# CD44 knockdown versus control siRNA in human BT-20 breast cancer cells

CD44 is a transmembrane glycoprotein that binds hyaluronan and marks tumour-initiating cells in breast cancer. Triple-negative BT-20 breast cancer cells were treated with siRNA against CD44 or a control siRNA, and whole-cell proteomes were compared.

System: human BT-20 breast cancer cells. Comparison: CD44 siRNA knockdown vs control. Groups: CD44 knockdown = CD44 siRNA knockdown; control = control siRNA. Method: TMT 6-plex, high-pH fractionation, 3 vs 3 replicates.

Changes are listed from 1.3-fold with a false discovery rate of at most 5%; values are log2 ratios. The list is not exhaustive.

Of 8106 proteins tested, 12 were higher and 34 lower in “CD44 knockdown” than in “control”.

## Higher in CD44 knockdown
gene,protein,log2_fold_change,consistent_replicates,q
PLEK,Pleckstrin,+0.9,3/3,0.005
PLEKHB2,Pleckstrin homology domain-containing family B member 2,+0.7,3/3,0.0002
ANKRD52,Serine/threonine-protein phosphatase 6 regulatory ankyrin repeat subunit C,+0.6,3/3,5e-05
ZNF490,Zinc finger protein 490,+0.6,3/3,0.0008
RIOK2,Serine/threonine-protein kinase RIO2,+0.5,3/3,0.0008
DCP2,m7GpppN-mRNA hydrolase,+0.4,3/3,0.0004
OTUD3,OTU domain-containing protein 3,+0.4,3/3,0.003
TDG,G/T mismatch-specific thymine DNA glycosylase,+0.4,3/3,0.0008
KLK8,Kallikrein-8,+0.4,3/3,0.007
SLFN5,Schlafen family member 5,+0.4,3/3,0.003
PADI1,Protein-arginine deiminase type-1,+0.4,3/3,0.007
RTL8C,Retrotransposon Gag-like protein 8C,+0.4,3/3,0.002

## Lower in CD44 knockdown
gene_name,description,log2_fold_change,consistent_replicates,q
QKI,KH domain-containing RNA-binding protein QKI,-0.7,3/3,8e-06
CD44,CD44 antigen,-0.7,3/3,8e-06
TMEM87A,Transmembrane protein 87A,-0.7,3/3,8e-06
MAP9,Microtubule-associated protein 9,-0.7,3/3,4e-05
TPBG,Trophoblast glycoprotein,-0.6,3/3,9e-05
SENP5,Sentrin-specific protease 5,-0.6,3/3,0.0009
EPS8,Epidermal growth factor receptor kinase substrate 8,-0.6,3/3,4e-05
DTWD2,tRNA-uridine aminocarboxypropyltransferase 2,-0.5,3/3,0.002
KIF5C,Kinesin heavy chain isoform 5C,-0.5,3/3,0.0008
IFNAR1,Interferon alpha/beta receptor 1,-0.5,3/3,0.0008
IGFBP5,Insulin-like growth factor-binding protein 5,-0.5,3/3,0.0004
CEP55,Centrosomal protein of 55 kDa,-0.5,3/3,9e-05
GXYLT1,Glucoside xylosyltransferase 1,-0.5,3/3,0.0002
IFI16,Gamma-interferon-inducible protein 16,-0.5,3/3,0.006
RTTN,Rotatin,-0.5,3/3,0.02
ZFP1,Zinc finger protein 1 homolog,-0.5,3/3,0.004
ZBTB7A,Zinc finger and BTB domain-containing protein 7A,-0.4,3/3,0.0003
BAZ1A,Bromodomain adjacent to zinc finger domain protein 1A,-0.4,3/3,0.0002
PHTF2,Protein PHTF2,-0.4,3/3,0.005
HLTF,Helicase-like transcription factor,-0.4,3/3,0.0002
PCMTD2,Protein-L-isoaspartate O-methyltransferase domain-containing protein 2,-0.4,3/3,0.03
PLPP3,Phospholipid phosphatase 3,-0.4,3/3,0.0004
PRRT3,Proline-rich transmembrane protein 3,-0.4,3/3,0.002
HMGN3,High mobility group nucleosome-binding domain-containing protein 3,-0.4,3/3,0.0008
CCND1,G1/S-specific cyclin-D1,-0.4,3/3,0.002
POTEJ,POTE ankyrin domain family member J,-0.4,3/3,0.0009
SLC38A1,Sodium-coupled neutral amino acid transporter 1,-0.4,3/3,0.0009
HSPE1,"10 kDa heat shock protein, mitochondrial",-0.4,3/3,0.0008
TNRC6A,Trinucleotide repeat-containing gene 6A protein,-0.4,3/3,0.0004
PPP3R1,Calcineurin subunit B type 1,-0.4,3/3,0.009
TRAM1,Translocating chain-associated membrane protein 1,-0.4,3/3,0.02
CDK6,Cyclin-dependent kinase 6,-0.4,3/3,0.002
ZNF121,Zinc finger protein 121,-0.4,3/3,0.006
MAGI3,"Membrane-associated guanylate kinase, WW and PDZ domain-containing protein 3",-0.4,3/3,0.0005

The response in this line is small. CD44 falls about 1.6-fold, and modest decreases include QKI, trophoblast glycoprotein, cyclin D1 and CEP55.